== Drosophila melanogaster BomBc3 (Bomanin bicipital 3, isoform A) ==

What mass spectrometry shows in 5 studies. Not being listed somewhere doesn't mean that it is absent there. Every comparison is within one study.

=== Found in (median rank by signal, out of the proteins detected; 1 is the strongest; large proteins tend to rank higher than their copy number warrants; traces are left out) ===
* whole body	no. 1400 of 4300 (2 studies, 430 to 2300)
* head	no. 2500 of 5100 (2 studies, 1600 to 3400)

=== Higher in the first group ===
* POLγ exonuclease-deficient mtDNA mutator vs tamas wild-type control — fat body of third instar Drosophila melanogaster larvae — 9.5x (n=4)
* salm knockdown vs wild type — indirect flight muscles of adult Drosophila melanogaster — 2.5x (n=2)
* POLγ exonuclease-deficient mtDNA mutator vs tamas wild-type control — whole third instar Drosophila melanogaster larvae — 55x (n=4)
* Acetobacter recolonization vs germ-free — whole Drosophila melanogaster flies — 1.9x (n=3)

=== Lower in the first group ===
* heterozygous atg2 mutation vs mtDNA mutator alone — whole third instar Drosophila melanogaster larvae — 9.8x (n=4)
* germ-free vs conventionally reared — whole Drosophila melanogaster flies — 2.6x (n=3)

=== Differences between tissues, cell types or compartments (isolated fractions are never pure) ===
* jump muscle vs flight muscle — Drosophila melanogaster — 2.8x higher (n=2)